## Canis lupus Uncharacterized protein (LOC100688446) [J9P7P2]

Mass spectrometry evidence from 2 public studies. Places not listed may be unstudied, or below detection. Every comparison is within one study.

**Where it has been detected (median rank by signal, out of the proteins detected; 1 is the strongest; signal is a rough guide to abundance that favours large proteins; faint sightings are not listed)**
  MDCK cells (Canis lupus familiaris with Influenza A virus)  #690 of 1300 (1 study)
  SI-6 cells (Canis lupus familiaris with Influenza A virus)  #700 of 1300 (1 study)

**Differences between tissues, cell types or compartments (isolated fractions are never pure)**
  SEC fraction 3 (EV-enriched) vs intact CSF [pooled cerebrospinal fluid from dogs]: quantified only in SEC fraction 3 (n=3)
  SEC fraction 3 vs SEC fraction 4 [pooled cerebrospinal fluid from dogs]: 17x higher (n=3)